**3-methyl-2-oxobutanoate hydroxymethyltransferase (panB) in Proteus mirabilis**

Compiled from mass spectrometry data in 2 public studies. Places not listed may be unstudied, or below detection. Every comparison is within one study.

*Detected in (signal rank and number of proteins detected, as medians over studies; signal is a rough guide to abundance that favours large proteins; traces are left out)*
- biofilm (Proteus mirabilis with Enterococcus faecalis) [#790 of 5000 (1 study)]
- biofilm (Proteus mirabilis with Escherichia coli with Enterococcus faecalis) [#880 of 5700 (1 study)]
- biofilm (Proteus mirabilis with Escherichia coli) [#860 of 5300 (1 study)]
- cultured cells [#670 of 1700 (1 study)]